VIT_14s0068g01280 V-type proton ATPase subunit C, Vitis vinifera [D7SVJ2]

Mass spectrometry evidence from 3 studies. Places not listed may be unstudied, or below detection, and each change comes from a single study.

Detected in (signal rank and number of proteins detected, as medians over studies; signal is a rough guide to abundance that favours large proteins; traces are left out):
- leaf petiole (Vitis vinifera with Grapevine red blotch virus) — #600 of 4000 (1 study)
- leaf petiole — #690 of 3900 (1 study)
- berry skin (Vitis vinifera with Vitis labrusca) — #320 of 820 (1 study)
- berry skin — #400 of 1000 (1 study)
- berry skin (Vitis vinifera with Vitis berlandieri with Vitis riparia) — #420 of 1000 (1 study)
- berry mesocarp — #720 of 1400 (1 study)
- leaf (Vitis vinifera with Grapevine red blotch virus) — #1300 of 3000 (1 study)
- leaf — #1500 of 2900 (1 study)
- young leaf — #1400 of 2400 (1 study)
- young leaf (Vitis vinifera with Grapevine red blotch virus) — #1400 of 2400 (1 study)

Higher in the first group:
- berry mesocarp of Niagara Rosada grapevine | post-veraison vs pre-veraison | 1.9-fold (n=3)
- berry mesocarp of Niagara Rosada grapevine | post-veraison vs veraison | 2.2-fold (n=3)